5578900 3-hydroxyisobutyrate dehydrogenase, Aedes aegypti

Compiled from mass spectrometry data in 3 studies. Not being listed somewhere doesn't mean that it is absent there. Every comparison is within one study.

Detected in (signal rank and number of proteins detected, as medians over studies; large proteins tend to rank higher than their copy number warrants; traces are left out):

* larva	rank 90 of 860 (1 study)
* adult female	rank 120 of 450 (1 study)
* Aag-2 cells	rank 230 of 1400 (1 study)
* Aag-2 cells (Aedes aegypti with Chikungunya virus)	rank 250 of 1300 (1 study)
* testis (Aedes aegypti with Wolbachia pipientis)	rank 360 of 2400 (1 study)

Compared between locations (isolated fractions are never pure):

* Aedes aegypti | early embryo vs testis | quantified only in testis (n=3)